**Glycerate kinase (Tc00.1047053509139.10) in Trypanosoma cruzi [Q4CNI8]**

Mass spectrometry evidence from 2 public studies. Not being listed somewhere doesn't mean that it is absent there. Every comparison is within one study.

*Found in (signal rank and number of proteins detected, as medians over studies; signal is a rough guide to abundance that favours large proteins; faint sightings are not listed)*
- epimastigotes	#130 of 7500 (1 study)
- trypomastigotes	#300 of 3400 (1 study)
- amastigotes	#610 of 4700 (1 study)
- cultured cells	#1100 of 1900 (1 study)

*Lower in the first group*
- Trypanosoma cruzi CL Brener parasites; amastigote vs epimastigote stage: 5.8× (n=8)